Os02g0530100 protein (Os02g0530100) in Oryza sativa [A0A0P0VJT1]

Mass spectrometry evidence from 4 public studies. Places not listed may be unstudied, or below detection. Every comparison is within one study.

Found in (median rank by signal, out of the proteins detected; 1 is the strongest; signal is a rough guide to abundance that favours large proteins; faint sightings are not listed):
  shoot (Oryza sativa with Rhizoctonia solani) — rank 2000 of 4300 (1 study)
  shoot — rank 2100 of 4300 (1 study)
  leaf — rank 3600 of 7800 (3 studies, 1700 to 4900)

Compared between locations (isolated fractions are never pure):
  seed vs leaf — Oryza sativa — 4.5× lower (n=3)